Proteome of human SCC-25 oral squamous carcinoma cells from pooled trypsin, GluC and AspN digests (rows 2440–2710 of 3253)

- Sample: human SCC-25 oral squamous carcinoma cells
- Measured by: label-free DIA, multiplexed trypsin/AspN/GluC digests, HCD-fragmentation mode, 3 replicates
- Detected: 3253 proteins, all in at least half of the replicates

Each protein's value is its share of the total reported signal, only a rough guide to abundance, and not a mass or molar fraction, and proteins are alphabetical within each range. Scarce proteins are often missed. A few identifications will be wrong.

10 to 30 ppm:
- Alanine--tRNA ligase, mitochondrial (AARS2)
- Protein AATF (AATF)
- Iron-sulfur clusters transporter ABCB7, mitochondrial (ABCB7)
- Short/branched chain specific acyl-CoA dehydrogenase, mitochondrial (ACADSB)
- Low molecular weight phosphotyrosine protein phosphatase (ACP1)
- Medium-chain acyl-CoA ligase ACSF2, mitochondrial (ACSF2)
- Activity-dependent neuroprotector homeobox protein (ADNP)
- Agrin (AGRN)
- Protein ELYS (AHCTF1)
- Anoctamin-6 (ANO6)
- AP-2 complex subunit alpha-2 (AP2A2)
- Arfaptin-1 (ARFIP1)
- Asparagine synthetase [glutamine-hydrolyzing] (ASNS)
- ATPase family AAA domain-containing protein 2 (ATAD2)
- Endoplasmic reticulum transmembrane helix translocase (ATP13A1)
- Calcium-transporting ATPase type 2C member 1 (ATP2C1)
- V-type proton ATPase subunit H (ATP6V1H)
- Aurora kinase B (AURKB)
- Bcl2-associated agonist of cell death (BAD)
- BAG family molecular chaperone regulator 3 (BAG3)
- Apoptosis regulator BAX (BAX)
- B-cell receptor-associated protein 29 (BCAP29)
- Baculoviral IAP repeat-containing protein 5 (BIRC5)
- BRI3-binding protein (BRI3BP)
- Protein BRICK1 (BRK1)
- BUD13 homolog (BUD13)
- Calcium-binding protein 39 (CAB39)
- Calpain-2 catalytic subunit (CAPN2)
- Coiled-coil domain-containing protein 124 (CCDC124)
- Mitochondrial potassium channel (CCDC51)
- CD109 antigen (CD109)
- Membrane cofactor protein (CD46)
- Pre-mRNA-processing factor 17 (CDC40)
- Cyclin-dependent kinase 2 (CDK2)
- Cyclin-dependent kinase 2-associated protein 1 (CDK2AP1)
- Ceramide synthase 2 (CERS2)
- Cocaine esterase (CES2)
- Chitinase domain-containing protein 1 (CHID1)
- Charged multivesicular body protein 5 (CHMP5)
- Cytoskeleton-associated protein 5 (CKAP5)
- H(+)/Cl(-) exchange transporter 7 (CLCN7)
- Dual specificity protein kinase CLK3 (CLK3)
- Bifunctional coenzyme A synthase (COASY)
- COP9 signalosome complex subunit 5 (COPS5)
- Ubiquinone biosynthesis O-methyltransferase, mitochondrial (COQ3)
- Cytochrome c oxidase assembly protein COX16 homolog, mitochondrial (COX16)
- Copine-1 (CPNE1)
- Cleavage and polyadenylation specificity factor subunit 4 (CPSF4)
- Carnitine O-palmitoyltransferase 2, mitochondrial (CPT2)
- Cystatin-B (CSTB)
- Cullin-4A (CUL4A)
- Cullin-4B (CUL4B)
- Protein CUSTOS (CUSTOS)
- Coxsackievirus and adenovirus receptor (CXADR)
- Death-associated protein kinase 3 (DAPK3)
- Acyl-CoA-binding protein (DBI)
- Probable ATP-dependent RNA helicase DDX41 (DDX41)
- DNA fragmentation factor subunit alpha (DFFA)
- D-glutamate cyclase, mitochondrial (DGLUCY)
- Dihydroorotate dehydrogenase (quinone), mitochondrial (DHODH)
- ATP-dependent RNA helicase DHX30 (DHX30)
- ATP-dependent DNA/RNA helicase DHX36 (DHX36)
- Dickkopf-related protein 3 (DKK3)
- Deoxynucleotidyltransferase terminal-interacting protein 1 (DNTTIP1)
- Dipeptidyl peptidase 3 (DPP3)
- RNA/RNP complex-1-interacting phosphatase (DUSP11)
- Cytoplasmic dynein 1 intermediate chain 2 (DYNC1I2)
- Dynein light chain roadblock-type 1 (DYNLRB1)
- Evolutionarily conserved signaling intermediate in Toll pathway, mitochondrial (ECSIT)
- Eukaryotic initiation factor 4A-II (EIF4A2)
- Elongin-A (ELOA)
- ER membrane protein complex subunit 3 (EMC3)
- Epidermal growth factor receptor substrate 15-like 1 (EPS15L1)
- Protein FAM83A (FAM83A)
- Protein FAM98A (FAM98A)
- FAST kinase domain-containing protein 5, mitochondrial (FASTKD5)
- Farnesyl pyrophosphate synthase (FDPS)
- FLYWCH family member 2 (FLYWCH2)
- Fragile X messenger ribonucleoprotein 1 (FMR1)
- Fos-related antigen 1 (FOSL1)
- Lysosomal alpha-glucosidase (GAA)
- Stalled ribosome sensor GCN1 (GCN1)
- Gem-associated protein 5 (GEMIN5)
- Ribosome-releasing factor 2, mitochondrial (GFM2)
- Growth hormone-inducible transmembrane protein (GHITM)
- PDZ domain-containing protein GIPC1 (GIPC1)
- Alpha-galactosidase A (GLA)
- Golgi apparatus protein 1 (GLG1)
- Glyoxalase domain-containing protein 4 (GLOD4)
- Golgin subfamily A member 5 (GOLGA5)
- Golgin subfamily B member 1 (GOLGB1)
- Growth factor receptor-bound protein 2 (GRB2)
- Glutathione synthetase (GSS)
- General transcription factor IIE subunit 1 (GTF2E1)
- General transcription factor IIF subunit 2 (GTF2F2)
- General transcription factor 3C polypeptide 1 (GTF3C1)
- HCLS1-associated protein X-1 (HAX1)
- Haloacid dehalogenase-like hydrolase domain-containing protein 3 (HDHD3)
- Lymphoid-specific helicase (HELLS)
- Protein HEXIM1 (HEXIM1)
- Non-histone chromosomal protein HMG-14 (HMGN1)
- Huntingtin-interacting protein K (HYPK)
- Interferon-induced protein with tetratricopeptide repeats 3 (IFIT3)
- Insulin-like growth factor-binding protein 3 (IGFBP3)
- Immunoglobulin superfamily member 3 (IGSF3)
- Inosine-5'-monophosphate dehydrogenase 1 (IMPDH1)
- Immortalization up-regulated protein (IMUP)
- SOSS complex subunit C (INIP)
- Integrator complex subunit 1 (INTS1)
- IST1 homolog (IST1)
- Pre-mRNA-splicing factor ISY1 homolog (ISY1)
- Lysine-specific demethylase 3B (KDM3B)
- Alpha-ketoglutarate dehydrogenase component 4 (KGD4)
- Kinesin-like protein KIF23 (KIF23)
- Chromosome-associated kinesin KIF4A (KIF4A)
- Kinesin-like protein KIFC1 (KIFC1)
- Kinesin light chain 1 (KLC1/KLC2)
- Importin subunit alpha-7 (KPNA6)
- Kynurenine--oxoglutarate transaminase 3 (KYAT3)
- L-2-hydroxyglutarate dehydrogenase, mitochondrial (L2HGDH)
- DNA ligase 1 (LIG1)
- DNA ligase 3 (LIG3)
- Lysosomal acid lipase/cholesteryl ester hydrolase (LIPA)
- Protein LLP homolog (LLPH)
- Leucine-rich repeat-containing protein 37A2 (LRRC37A2/LRRC37A/LRRC37A3)
- Volume-regulated anion channel subunit LRRC8C (LRRC8C)
- Protein LSM14 homolog B (LSM14B)
- U6 snRNA-associated Sm-like protein LSm2 (LSM2)
- Lipolysis-stimulated lipoprotein receptor (LSR)
- Protein MAK16 homolog (MAK16)
- Lysosomal alpha-mannosidase (MAN2B1)
- Microtubule-associated protein 1 light chain 3 beta 2 (MAP1LC3B2/MAP1LC3B)
- Protein max (MAX)
- Methylcrotonoyl-CoA carboxylase subunit alpha, mitochondrial (MCCC1)
- Mediator of DNA damage checkpoint protein 1 (MDC1)
- Mediator of RNA polymerase II transcription subunit 8 (MED8)
- Mitotic interactor and substrate of PLK1 (MISP)
- Myeloid leukemia factor 2 (MLF2)
- MORC family CW-type zinc finger protein 3 (MORC3)
- Mortality factor 4-like protein 2 (MORF4L2)
- U3 small nucleolar ribonucleoprotein protein MPP10 (MPHOSPH10)
- M-phase phosphoprotein 6 (MPHOSPH6)
- Myosin phosphatase Rho-interacting protein (MPRIP)
- Myelin protein zero-like protein 1 (MPZL1)
- rRNA methyltransferase 3, mitochondrial (MRM3)
- Large ribosomal subunit protein mL55 (MRPL55)
- Metallothionein-2 (MT2A)
- Mitochondrial carrier homolog 1 (MTCH1)
- Poly(A) RNA polymerase, mitochondrial (MTPAP)
- Unconventional myosin-VI (MYO6)
- H/ACA ribonucleoprotein complex non-core subunit NAF1 (NAF1)
- Nicotinate phosphoribosyltransferase (NAPRT)
- NBAS subunit of NRZ tethering complex (NBAS)
- Nuclear receptor corepressor 2 (NCOR2)
- NADH dehydrogenase [ubiquinone] 1 beta subcomplex subunit 5, mitochondrial (NDUFB5)
- Nuclear factor 1 X-type (NFIX)
- NFU1 iron-sulfur cluster scaffold homolog, mitochondrial (NFU1)
- NF-kappa-B-activating protein (NKAP)
- Neurolysin, mitochondrial (NLN)
- Pro-neuregulin-1, membrane-bound isoform (NRG1)
- Non-structural maintenance of chromosomes element 4 homolog A (NSMCE4A)
- Cytosolic 5'-nucleotidase 3A (NT5C3A)
- 2'-5'-oligoadenylate synthase 1 (OAS1)
- Bifunctional 3'-phosphoadenosine 5'-phosphosulfate synthase 1 (PAPSS1)
- Protein mono-ADP-ribosyltransferase PARP9 (PARP9)
- Protein PBDC1 (PBDC1)
- Protocadherin-7 (PCDH7)
- Programmed cell death protein 10 (PDCD10)
- PDZ and LIM domain protein 5 (PDLIM5)
- Sister chromatid cohesion protein PDS5 homolog B (PDS5B)
- 6-phosphogluconate dehydrogenase, decarboxylating (PGD)
- Polyhomeotic-like protein 2 (PHC2)
- Pleckstrin homology-like domain family A member 2 (PHLDA2)
- Pirin (PIR)
- Putative phospholipase B-like 2 (PLBD2)
- Pyridoxal phosphate homeostasis protein (PLPBP)
- Patatin-like phospholipase domain-containing protein 4 (PNPLA4)
- Protein O-glucosyltransferase 1 (POGLUT1)
- DNA-directed RNA polymerases I, II, and III subunit RPABC3 (POLR2H)
- DNA-directed RNA polymerase II subunit RPB11-a (POLR2J)
- DNA-directed RNA polymerases I, II, and III subunit RPABC5 (POLR2L)
- Peptidyl-prolyl cis-trans isomerase-like 3 (PPIL3)
- RelA-associated inhibitor (PPP1R13L)
- Serine/threonine-protein phosphatase 2A 55 kDa regulatory subunit B alpha isoform (PPP2R2A)
- Serine/threonine-protein phosphatase 4 regulatory subunit 2 (PPP4R2)
- Peptidylprolyl isomerase domain and WD repeat-containing protein 1 (PPWD1)
- Protein regulator of cytokinesis 1 (PRC1)
- Guanine nucleotide-exchange factor SEC12 (PREB)
- cAMP-dependent protein kinase type II-alpha regulatory subunit (PRKAR2A)
- Pre-mRNA-splicing factor 38A (PRPF38A)
- Protein PRRC2A (PRRC2A)
- Phosphoserine aminotransferase (PSAT1)
- PSME3-interacting protein (PSME3IP1)
- Proteasome assembly chaperone 1 (PSMG1)
- Phosphatidylglycerophosphatase and protein-tyrosine phosphatase 1 (PTPMT1)
- Paxillin (PXN)
- Protein preY, mitochondrial (PYURF)
- DNA repair protein RAD50 (RAD50)
- Ankycorbin (RAI14)
- E3 ubiquitin-protein ligase RBBP6 (RBBP6)
- RNA-binding protein 10 (RBM10)
- RNA-binding protein 12 (RBM12)
- Pre-mRNA-splicing factor RBM22 (RBM22)
- RNA-binding protein 27 (RBM27)
- RNA-binding motif, single-stranded-interacting protein 2 (RBMS2)
- Replication factor C subunit 1 (RFC1)
- Replication factor C subunit 3 (RFC3)
- Telomere-associated protein RIF1 (RIF1)
- E3 ubiquitin-protein ligase BRE1B (RNF40)
- Regulation of nuclear pre-mRNA domain-containing protein 2 (RPRD2)
- Active regulator of SIRT1 (RPS19BP1)
- Phosphatidylinositol-3-phosphatase SAC1 (SACM1L)
- Deoxynucleoside triphosphate triphosphohydrolase SAMHD1 (SAMHD1)
- Histone deacetylase complex subunit SAP130 (SAP130)
- SAP30-binding protein (SAP30BP)
- Saccharopine dehydrogenase-like oxidoreductase (SCCPDH)
- Retinoid-inducible serine carboxypeptidase (SCPEP1)
- Plasminogen activator inhibitor 1 (SERPINE1)
- Actin-histidine N-methyltransferase (SETD3)
- Paired amphipathic helix protein Sin3a (SIN3A)
- Superkiller complex protein 8 (SKIC8)
- Monocarboxylate transporter 8 (SLC16A2)
- Neutral amino acid transporter A (SLC1A4)
- Equilibrative nucleoside transporter 1 (SLC29A1)
- SLC35A4 upstream open reading frame protein (SLC35A4)
- Sodium-coupled neutral amino acid transporter 5 (SLC38A5)
- Kanadaptin (SLC4A1AP)
- Structural maintenance of chromosomes flexible hinge domain-containing protein 1 (SMCHD1)
- Sorting nexin-27 (SNX27)
- Signal peptidase complex subunit 1 (SPCS1)
- STE20/SPS1-related proline-alanine-rich protein kinase (STK39)
- Syntaxin-18 (STX18)
- Syntaxin-8 (STX8)
- Syntaxin-binding protein 2 (STXBP2)
- ATP-dependent RNA helicase SUPV3L1, mitochondrial (SUPV3L1)
- Surfeit locus protein 2 (SURF2)
- Supervillin (SVIL)
- Tax1-binding protein 3 (TAX1BP3)
- Testis-expressed protein 264 (TEX264)
- Transcription factor AP-2 gamma (TFAP2C)
- Protein TFG (TFG)
- THO complex subunit 1 (THOC1)
- THO complex subunit 3 (THOC3)
- Thymidine kinase, cytosolic (TK1)
- Transducin-like enhancer protein 3 (TLE3)
- Transmembrane 9 superfamily member 4 (TM9SF4)
- Transmembrane protein 11, mitochondrial (TMEM11)
- Torsin-1A-interacting protein 2 (TOR1AIP2)
- TP53-binding protein 1 (TP53BP1)
- Zinc finger protein RFP (TRIM27)
- CCA tRNA nucleotidyltransferase 1, mitochondrial (TRNT1)
- Tetratricopeptide repeat protein 1 (TTC1)
- Tubulin--tyrosine ligase-like protein 12 (TTLL12)
- Thioredoxin-like protein 1 (TXNL1)
- NEDD8-activating enzyme E1 catalytic subunit (UBA3)
- U3 small nucleolar RNA-associated protein 6 homolog (UTP6)
- Vang-like protein 1 (VANGL1)
- Vasodilator-stimulated phosphoprotein (VASP)
- Prefoldin subunit 3 (VBP1)
- Vacuolar protein sorting-associated protein 28 homolog (VPS28)
- Visinin-like protein 1 (VSNL1)
- Wings apart-like protein homolog (WAPL)
- Tryptophan--tRNA ligase, mitochondrial (WARS2)
- Actin-binding protein WASF2 (WASF2)
- Transcriptional coactivator YAP1 (YAP1)
- Tyrosine-protein kinase Yes (YES1)
- YTH domain-containing protein 1 (YTHDC1)
- Zinc finger CCCH domain-containing protein 18 (ZC3H18)
- Zinc finger C3HC-type protein 1 (ZC3HC1)
- E3 ubiquitin-protein ligase ZNF598 (ZNF598)
- Zyxin (ZYX)